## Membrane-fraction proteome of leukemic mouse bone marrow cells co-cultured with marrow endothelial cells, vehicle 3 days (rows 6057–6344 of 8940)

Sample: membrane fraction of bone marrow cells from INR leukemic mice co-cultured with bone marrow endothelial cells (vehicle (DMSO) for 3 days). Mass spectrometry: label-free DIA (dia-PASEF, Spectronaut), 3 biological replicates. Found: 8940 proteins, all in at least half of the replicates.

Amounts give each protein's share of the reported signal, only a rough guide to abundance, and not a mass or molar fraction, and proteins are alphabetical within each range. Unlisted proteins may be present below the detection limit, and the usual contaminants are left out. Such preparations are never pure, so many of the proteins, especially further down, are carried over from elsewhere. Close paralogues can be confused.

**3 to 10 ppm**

| gene | description | usual location |
| --- | --- | --- |
| Aar2 | Protein AAR2 homolog |  |
| Abcc10 | ATP-binding cassette sub-family C member 10 | cell membrane and basolateral cell membrane |
| Adhfe1 | Hydroxyacid-oxoacid transhydrogenase, mitochondrial | mitochondrion |
| Aig1 | Androgen-induced gene 1 protein | cell membrane |
| Ankh | Mineralization regulator ANKH | cell membrane |
| Ano1 | Anoctamin-1 | apical cell membrane and presynapse |
| Ap5z1 | AP-5 complex subunit zeta-1 | cytoplasm and nucleus |
| Arhgap19 | Rho GTPase-activating protein 19 |  |
| Arl6ip4 | ADP-ribosylation factor-like protein 6-interacting protein 4 | nucleus and nucleolus |
| Atg13 | Autophagy-related protein 13 | cytoplasm and cytosol |
| Blm | RecQ-like DNA helicase BLM | nucleus |
| Bok | Bcl-2-related ovarian killer protein | mitochondrion and endoplasmic reticulum |
| Borcs7 | BLOC-1-related complex subunit 7 | lysosome |
| Brd1 | Bromodomain-containing protein 1 | nucleus and chromosome |
| Btbd1 | BTB/POZ domain-containing protein 1 | cytoplasm |
| Ca8 | Carbonic anhydrase-related protein |  |
| Cactin | Splicing factor Cactin | nucleus and cytoplasm |
| Carhsp1 | Calcium-regulated heat stable protein 1 | cytoplasm and p-body |
| Casc3 | Protein CASC3 | cytoplasm and perinuclear region |
| Cavin2 | Caveolae-associated protein 2 | cytoplasm and cytosol |
| Cc2d1a | Coiled-coil and C2 domain-containing protein 1A | cytoplasm and nucleus |
| Ccdc127 | Coiled-coil domain-containing protein 127 |  |
| Ccnb1 | G2/mitotic-specific cyclin-B1 | cytoplasm and nucleus |
| Cda | Cytidine deaminase |  |
| Cdc42ep1 | Cdc42 effector protein 1 | endomembrane system and cytoplasm |
| Cdca8 | Borealin | nucleus and nucleolus |
| Ceacam1 | Cell adhesion molecule CEACAM1 | cell membrane and lateral cell membrane |
| Celsr1 | Cadherin EGF LAG seven-pass G-type receptor 1 | cell membrane |
| Cep350 | Centrosome-associated protein 350 | cytoplasm and cytoskeleton |
| Cep97 | Centrosomal protein of 97 kDa | cytoplasm and cytoskeleton |
| Cfap298 | Cilia- and flagella-associated protein 298 | cytoplasm and cytoskeleton |
| Cfap36 | Cilia- and flagella-associated protein 36 | nucleus and cytoplasm |
| Chchd5 | Coiled-coil-helix-coiled-coil-helix domain-containing protein 5 | mitochondrion |
| Chd1 | Chromodomain-helicase-DNA-binding protein 1 | nucleus and cytoplasm |
| Chrac1 | Chromatin accessibility complex protein 1 | nucleus |
| Chst1 | Carbohydrate sulfotransferase 1 | Golgi |
| Clic5 | Chloride intracellular channel protein 5 | Golgi and cytoplasm |
| Cnot6 | CCR4-NOT transcription complex subunit 6 | cytoplasm and nucleus |
| Cntnap1 | Contactin-associated protein 1 | membrane and cell junction |
| Col1a2 | Collagen alpha-2(I) chain | secreted and extracellular space |
| Commd9 | COMM domain-containing protein 9 | nucleus and cytoplasmic vesicle |
| Cpeb2 | Cytoplasmic polyadenylation element-binding protein 2 | cytoplasm |
| Crbn | Protein cereblon | cytoplasm and nucleus |
| Crybg3 | Beta/gamma crystallin domain-containing protein 3 |  |
| Csad | Cysteine sulfinic acid decarboxylase |  |
| Ctcf | Transcriptional repressor CTCF | nucleus and nucleoplasm |
| Cyp11a1 | Cholesterol side-chain cleavage enzyme, mitochondrial | mitochondrion |
| D8Ertd738e | Leydig cell tumor 10 kDa protein homolog |  |
| Dapk3 | Death-associated protein kinase 3 | nucleus and pml body |
| Dcaf11 | DDB1- and CUL4-associated factor 11 |  |
| Dcun1d3 | DCN1-like protein 3 | cell membrane and cytoplasm |
| Ddx55 | ATP-dependent RNA helicase DDX55 | nucleus and nucleoplasm |
| Dennd4b | DENN domain-containing protein 4B | Golgi |
| Dffa | DNA fragmentation factor subunit alpha | cytoplasm |
| Dgkz | Diacylglycerol kinase zeta | nucleus and cytoplasm |
| Dhps | Deoxyhypusine synthase |  |
| Dnajc17 | DnaJ homolog subfamily C member 17 | cytoplasm and nucleus |
| Dnajc6 | Auxilin | cytoplasmic vesicle and clathrin-coated vesicle |
| Dnttip1 | Deoxynucleotidyltransferase terminal-interacting protein 1 | nucleus |
| Dock7 | Dedicator of cytokinesis protein 7 | cell projection and axon |
| Dpep2 | Dipeptidase 2 | membrane |
| Dph1 | 2-(3-amino-3-carboxypropyl)histidine synthase subunit 1 | nucleus and cytoplasm |
| Dus2 | tRNA-dihydrouridine(20) synthase [NAD(P)+]-like | cytoplasm and endoplasmic reticulum |
| Dusp23 | Dual specificity protein phosphatase 23 | cytoplasm and cytosol |
| Eaf1 | ELL-associated factor 1 | nucleus and cajal body |
| Eef2k | Eukaryotic elongation factor 2 kinase |  |
| Eif2ak4 | eIF-2-alpha kinase GCN2 | cytoplasm |
| Elf2 | ETS-related transcription factor Elf-2 | nucleus |
| Esco2 | N-acetyltransferase ESCO2 | nucleus and chromosome |
| Etfbkmt | Electron transfer flavoprotein beta subunit lysine methyltransferase | cytoplasm and mitochondrion |
| F8a1 | 40-kDa huntingtin-associated protein | cytoplasm and nucleus |
| Faah | Fatty-acid amide hydrolase 1 | endoplasmic reticulum and Golgi |
| Fam193b | Protein FAM193B | cytoplasm and nucleus |
| Fbp1 | Fructose-1,6-bisphosphatase 1 |  |
| Fcf1 | rRNA-processing protein FCF1 homolog | nucleus and nucleolus |
| Fez2 | Fasciculation and elongation protein zeta-2 |  |
| Fig4 | Polyphosphoinositide phosphatase | endosome membrane |
| Fli1 | Friend leukemia integration 1 transcription factor | nucleus |
| Foxj3 | Forkhead box protein J3 | nucleus |
| Fscn1 | Fascin | cytoplasm and cytosol |
| Fzd6 | Frizzled-6 | membrane and cell membrane |
| Gins3 | DNA replication complex GINS protein PSF3 | nucleus and chromosome |
| Gk5 | Glycerol kinase 5 | cytoplasm |
| Gna12 | Guanine nucleotide-binding protein subunit alpha-12 | cell membrane and lateral cell membrane |
| Grk6 | G protein-coupled receptor kinase 6 | membrane |
| Gse1 | Genetic suppressor element 1 |  |
| Gstt2 | Glutathione S-transferase theta-2 | cytoplasm and cytosol |
| Gtf2a1 | Transcription initiation factor IIA subunit 1 | nucleus |
| Gtf2a2 | Transcription initiation factor IIA subunit 2 | nucleus |
| Gtf2h3 | General transcription factor IIH subunit 3 | nucleus |
| H2-Eb1 | H-2 class II histocompatibility antigen, E-S beta chain | membrane |
| Hdac10 | Polyamine deacetylase HDAC10 | cytoplasm and nucleus |
| Hdac4 | Histone deacetylase 4 | nucleus and cytoplasm |
| Homer1 | Homer protein homolog 1 | cytoplasm and postsynaptic density |
| Hpf1 | Histone PARylation factor 1 | chromosome and nucleus |
| Hus1 | Checkpoint protein HUS1 | nucleus and cytoplasm |
| Hycc2 | Hyccin 2 | cytoplasm and cytosol |
| Ids | Iduronate 2-sulfatase | lysosome |
| Ifi35 | Interferon-induced 35 kDa protein homolog | cytoplasm and nucleus |
| Incenp | Inner centromere protein | chromosome and centromere |
| Inpp5j | Phosphatidylinositol 4,5-bisphosphate 5-phosphatase A | cytoplasm |
| Ireb2 | Iron-responsive element-binding protein 2 | cytoplasm |
| Irf2bpl | Probable E3 ubiquitin-protein ligase IRF2BPL | nucleus |
| Itsn1 | Intersectin-1 | endomembrane system and synapse |
| Kansl3 | KAT8 regulatory NSL complex subunit 3 | nucleus and mitochondrion |
| Kat6a | Histone acetyltransferase KAT6A | nucleus and nucleolus |
| Kdm1b | Lysine-specific histone demethylase 1B | nucleus and chromosome |
| Kif21b | Kinesin-like protein KIF21B | cytoplasm and cytoskeleton |
| Kif3a | Kinesin-like protein KIF3A | cytoplasm and cytoskeleton |
| Krr1 | KRR1 small subunit processome component homolog | nucleus and nucleolus |
| Laptm5 | Lysosomal-associated transmembrane protein 5 | lysosome |
| Lats1 | Serine/threonine-protein kinase LATS1 | cytoplasm and cytoskeleton |
| Lrp6 | Low-density lipoprotein receptor-related protein 6 | cell membrane and endoplasmic reticulum |
| Lrrc8b | Volume-regulated anion channel subunit LRRC8B | cell membrane and endoplasmic reticulum |
| Lrrn4cl | LRRN4 C-terminal-like protein | membrane |
| Ltbr | Tumor necrosis factor receptor superfamily member 3 | membrane |
| Lyl1 | Protein lyl-1 | nucleus |
| Madd | MAP kinase-activating death domain protein | cell membrane and cytoplasm |
| Map1b | Microtubule-associated protein 1B | cytoplasm and cytoskeleton |
| Map3k11 | Mitogen-activated protein kinase kinase kinase 11 | cytoplasm and cytoskeleton |
| Map3k3 | Mitogen-activated protein kinase kinase kinase 3 |  |
| Mcrs1 | Microspherule protein 1 | nucleus and nucleolus |
| Mdc1 | Mediator of DNA damage checkpoint protein 1 | nucleus and chromosome |
| Meaf6 | Chromatin modification-related protein MEAF6 | nucleus and nucleolus |
| Med6 | Mediator of RNA polymerase II transcription subunit 6 | nucleus |
| Men1 | Menin | nucleus |
| Mettl13 | eEF1A lysine and N-terminal methyltransferase | cytoplasm and nucleus |
| Mettl8 | tRNA N(3)-cytidine methyltransferase METTL8, mitochondrial | mitochondrion and cytoplasm |
| Mex3d | RNA-binding protein MEX3D | cytoplasm and nucleus |
| Mical2 | [F-actin]-monooxygenase MICAL2 | cytoplasm and nucleus |
| Mif4gd | MIF4G domain-containing protein | cytoplasm and nucleus |
| Mmadhc | Cobalamin trafficking protein CblD | cytoplasm and mitochondrion |
| Mmd | Monocyte to macrophage differentiation factor | late endosome membrane and lysosome |
| Mmgt2 | Membrane magnesium transporter 2 | Golgi and early endosome membrane |
| Mnt | Max-binding protein MNT | nucleus |
| Mphosph10 | U3 small nucleolar ribonucleoprotein protein MPP10 | nucleus and nucleolus |
| Mpnd | MPN domain-containing protein |  |
| Mpp7 | MAGUK p55 subfamily member 7 | membrane and lateral cell membrane |
| Mrm2 | rRNA methyltransferase 2, mitochondrial | mitochondrion |
| mt-Nd2 | NADH-ubiquinone oxidoreductase chain 2 | mitochondrion |
| Mtfr1 | Mitochondrial fission regulator 1 | mitochondrion |
| Mtpn | Myotrophin | cytoplasm and nucleus |
| Mxi1 | Max-interacting protein 1 | nucleus |
| Myl6b | Myosin light chain 6B |  |
| Myo19 | Unconventional myosin-XIX | mitochondrion and cytoplasm |
| N4bp2l2 | NEDD4-binding protein 2-like 2 |  |
| Naa80 | N-alpha-acetyltransferase 80 | cytoplasm and cytosol |
| Nab2 | NGFI-A-binding protein 2 | nucleus |
| Nadk | NAD kinase |  |
| Nat9 | Alpha/beta-tubulin-N-acetyltransferase 9 |  |
| Ncoa4 | Nuclear receptor coactivator 4 | cytoplasmic vesicle and autophagosome |
| Nfam1 | NFAT activation molecule 1 | cell membrane |
| Nfatc2 | Nuclear factor of activated T-cells, cytoplasmic 2 | cytoplasm and nucleus |
| Nkrf | NF-kappa-B-repressing factor | nucleus and nucleolus |
| Nol8 | Nucleolar protein 8 | nucleus and nucleolus |
| Notch4 | Neurogenic locus notch homolog protein 4 | cell membrane and nucleus |
| Nr2f6 | Nuclear receptor subfamily 2 group F member 6 | nucleus |
| Nrde2 | Nuclear exosome regulator NRDE2 | nucleus and nucleolus |
| Nsmce1 | Non-structural maintenance of chromosomes element 1 homolog | nucleus and chromosome |
| Nus1 | Dehydrodolichyl diphosphate synthase complex subunit Nus1 | endoplasmic reticulum |
| Oard1 | ADP-ribose glycohydrolase OARD1 | nucleus and nucleoplasm |
| Oas2 | 2'-5'-oligoadenylate synthase 2 | cytoplasm and perinuclear region |
| Olfml2a | Olfactomedin-like protein 2A | secreted |
| Oosp1 | Oocyte-secreted protein 1 | secreted |
| Pak4 | Serine/threonine-protein kinase PAK 4 | cytoplasm |
| Pank2 | Pantothenate kinase 2, mitochondrial | cytoplasm and cytosol |
| Pank4 | 4'-phosphopantetheine phosphatase | cytoplasm |
| Parp16 | Protein mono-ADP-ribosyltransferase PARP16 | endoplasmic reticulum |
| Pcnx3 | Pecanex-like protein 3 | membrane |
| Phf11 | PHD finger protein 11 | nucleus |
| Phf20l1 | PHD finger protein 20-like protein 1 | nucleus |
| Phip | PH-interacting protein | nucleus |
| Phkg2 | Phosphorylase b kinase gamma catalytic chain, liver/testis isoform |  |
| Pigl | N-acetylglucosaminyl-phosphatidylinositol de-N-acetylase | endoplasmic reticulum |
| Pim1 | Serine/threonine-protein kinase pim-1 | cytoplasm and nucleus |
| Pkmyt1 | Membrane-associated tyrosine- and threonine-specific cdc2-inhibitory kinase | endoplasmic reticulum and Golgi |
| Pla2g6 | 85/88 kDa calcium-independent phospholipase A2 | cytoplasm and cell membrane |
| Pld1 | Phospholipase D1 | cytoplasm and perinuclear region |
| Plekhm1 | Pleckstrin homology domain-containing family M member 1 | autolysosome membrane and endosome membrane |
| Pnisr | Arginine/serine-rich protein PNISR | nucleus |
| Poc1a | POC1 centriolar protein homolog A | cytoplasm and cytoskeleton |
| Poc5 | Centrosomal protein POC5 | cytoplasm and cytoskeleton |
| Polb | DNA polymerase beta | nucleus and cytoplasm |
| Polg2 | DNA polymerase subunit gamma-2 | mitochondrion |
| Ppp1r13l | RelA-associated inhibitor | cytoplasm and nucleus |
| Ppp1r14b | Protein phosphatase 1 regulatory subunit 14B | cytoplasm |
| Ppp2r2d | Serine/threonine-protein phosphatase 2A 55 kDa regulatory subunit B delta isoform | cytoplasm |
| Pradc1 | Protease-associated domain-containing protein 1 | secreted |
| Prkra | Interferon-inducible double-stranded RNA-dependent protein kinase activator A | cytoplasm and perinuclear region |
| Prkrip1 | PRKR-interacting protein 1 | nucleus and nucleolus |
| Prmt6 | Protein arginine N-methyltransferase 6 | nucleus |
| Prpf40b | Pre-mRNA-processing factor 40 homolog B | nucleus |
| Prxl2c | Peroxiredoxin-like 2C |  |
| Psenen | Gamma-secretase subunit PEN-2 | endoplasmic reticulum and Golgi |
| Ptp4a1 | Protein tyrosine phosphatase type IVA 1 | cell membrane and early endosome |
| Ptpn4 | Tyrosine-protein phosphatase non-receptor type 4 | cell membrane and cytoplasm |
| Pwwp3a | PWWP domain-containing DNA repair factor 3A | nucleus |
| Pxk | PX domain-containing protein kinase-like protein | cytoplasm and cell membrane |
| Q8R092 | Protein C1orf43 homolog | membrane and Golgi |
| Rabif | Guanine nucleotide exchange factor MSS4 |  |
| Racgap1 | Rac GTPase-activating protein 1 | nucleus and cytoplasm |
| Raf1 | RAF proto-oncogene serine/threonine-protein kinase | cytoplasm and cell membrane |
| Rbbp9 | Serine hydrolase RBBP9 |  |
| Rbm34 | RNA-binding protein 34 | nucleus and nucleolus |
| Rbm38 | RNA-binding protein 38 | cytoplasm and cytosol |
| Rbm47 | RNA-binding protein 47 | nucleus and cytoplasm |
| Rbmx2 | RNA-binding motif protein, X-linked 2 | nucleus |
| Rlim | E3 ubiquitin-protein ligase RLIM | nucleus |
| Rmdn2 | Regulator of microtubule dynamics protein 2 | membrane and cytoplasm |
| Rnf7 | RING-box protein 2 | cytoplasm and nucleus |
| rp9 | Retinitis pigmentosa 9 protein homolog | nucleus |
| Rpl7l1 | Large ribosomal subunit protein uL30-like 1 |  |
| Rsad2 | S-adenosylmethionine-dependent nucleotide dehydratase RSAD2 | endoplasmic reticulum and Golgi |
| Rtp4 | Receptor-transporting protein 4 | membrane and cytoplasm |
| Rwdd4 | RWD domain-containing protein 4 |  |
| Samd1 | Sterile alpha motif domain-containing protein 1 | nucleus and chromosome |
| Sbno2 | Protein strawberry notch homolog 2 |  |
| Sdc4 | Syndecan-4 | membrane and secreted |
| Sec14l1 | SEC14-like protein 1 | cytoplasm and Golgi |
| Sema6b | Semaphorin-6B | cell membrane |
| Sgo2a | Shugoshin 2A | nucleus and chromosome |
| Sh2b2 | SH2B adapter protein 2 | cytoplasm and cell membrane |
| Sh2d5 | SH2 domain-containing protein 5 | postsynaptic density |
| Sh3pxd2b | SH3 and PX domain-containing protein 2B | cytoplasm and cell projection |
| Shkbp1 | SH3KBP1-binding protein 1 | lysosome |
| Sirt4 | NAD-dependent protein lipoamidase sirtuin-4, mitochondrial | mitochondrion |
| Slc16a6 | Monocarboxylate transporter 7 | basolateral cell membrane |
| Slc1a4 | Neutral amino acid transporter A | membrane and melanosome |
| Slc22a23 | Solute carrier family 22 member 23 | membrane |
| Slc22a4 | Solute carrier family 22 member 4 | apical cell membrane and mitochondrion |
| Slc2a9 | Solute carrier family 2, facilitated glucose transporter member 9 | basolateral cell membrane and apical cell membrane |
| Slc37a1 | Glucose-6-phosphate exchanger SLC37A1 | endoplasmic reticulum |
| Slc38a2 | Sodium-coupled neutral amino acid symporter 2 | cell membrane |
| Smg8 | Nonsense-mediated mRNA decay factor SMG8 |  |
| Smyd3 | Histone-lysine N-methyltransferase SMYD3 | cytoplasm and nucleus |
| Snx20 | Sorting nexin-20 | early endosome membrane and cell membrane |
| Snx29 | Sorting nexin-29 |  |
| Sorbs3 | Vinexin | cell junction and focal adhesion |
| Spice1 | Spindle and centriole-associated protein 1 | cytoplasm and cytoskeleton |
| Sppl3 | Signal peptide peptidase-like 3 | endoplasmic reticulum and Golgi |
| Stard10 | START domain-containing protein 10 | cell projection and cilium |
| Syne2 | Nesprin-2 | nucleus and sarcoplasmic reticulum membrane |
| Taf12 | Transcription initiation factor TFIID subunit 12 | nucleus |
| Tango2 | Transport and Golgi organization 2 homolog | cytoplasm and mitochondrion |
| Tcf4 | Transcription factor 4 | nucleus |
| Tep1 | Telomerase protein component 1 | nucleus and chromosome |
| Terf1 | Telomeric repeat-binding factor 1 | nucleus and chromosome |
| Terf2ip | Telomeric repeat-binding factor 2-interacting protein 1 | nucleus and cytoplasm |
| Thsd1 | Thrombospondin type-1 domain-containing protein 1 | endosome membrane and cell junction |
| Tle5 | TLE family member 5 | nucleus |
| Tlr6 | Toll-like receptor 6 | cell membrane and cytoplasmic vesicle |
| Tmc6 | Transmembrane channel-like protein 6 | endoplasmic reticulum |
| Tmco6 | Transmembrane and coiled-coil domain-containing protein 6 | membrane |
| Tmem123 | Porimin | membrane |
| Tmem39b | Transmembrane protein 39B | endoplasmic reticulum |
| Tmem62 | Transmembrane protein 62 | membrane |
| Tmod1 | Tropomodulin-1 | cytoplasm and cytoskeleton |
| Tnfrsf1b | Tumor necrosis factor receptor superfamily member 1B | membrane |
| Tnfrsf23 | Tumor necrosis factor receptor superfamily member 23 | cell membrane |
| Tp53rkb | EKC/KEOPS complex subunit Tp53rkb | nucleus |
| Traf2 | TNF receptor-associated factor 2 | cytoplasm |
| Traf6 | TNF receptor-associated factor 6 | cytoplasm and cell cortex |
| Trappc14 | Trafficking protein particle complex subunit 14 | cytoplasm and cytoskeleton |
| Trim24 | Transcription intermediary factor 1-alpha | nucleus and cytoplasm |
| Trpm4 | Transient receptor potential cation channel subfamily M member 4 | cell membrane and endoplasmic reticulum |
| Tspan32 | Tetraspanin-32 | membrane |
| Tsr1 | Pre-rRNA-processing protein TSR1 homolog | nucleus and nucleolus |
| Tti2 | TELO2-interacting protein 2 |  |
| Txndc17 | Thioredoxin domain-containing protein 17 | cytoplasm |
| Txnrd3 | Thioredoxin reductase 3 | cytoplasm and nucleus |
| Ube2h | Ubiquitin-conjugating enzyme E2 H |  |
| Ubp1 | Upstream-binding protein 1 | nucleus |
| Ubr1 | E3 ubiquitin-protein ligase UBR1 | cytoplasm and cytosol |
| Uri1 | Unconventional prefoldin RPB5 interactor | nucleus and cytoplasm |
| Usp12 | Ubiquitin carboxyl-terminal hydrolase 12 | nucleus and cytoplasm |
| Usp6nl | USP6 N-terminal-like protein | Golgi and cytoplasmic vesicle |
| Vcam1 | Vascular cell adhesion protein 1 | cell membrane and secreted |
| Wbp4 | WW domain-binding protein 4 | nucleus |
| Wdr55 | WD repeat-containing protein 55 | nucleus and nucleolus |
| Wdr59 | GATOR2 complex protein WDR59 | lysosome |
| Wwc2 | Protein WWC2 | cytoplasm and cytosol |
| Zcchc9 | Zinc finger CCHC domain-containing protein 9 | nucleus and nucleolus |
| Zfp2 | Zinc finger protein ZFP2 | nucleus |
| Zfyve21 | Zinc finger FYVE domain-containing protein 21 | cell junction and focal adhesion |
| Znf330 | Zinc finger protein 330 | nucleus and nucleolus |
| Znf516 | Zinc finger protein 516 | nucleus |
| Zng1 | Zinc-regulated GTPase metalloprotein activator 1 | nucleus |
| Zswim8 | Zinc finger SWIM domain-containing protein 8 | cytoplasm and cytosol |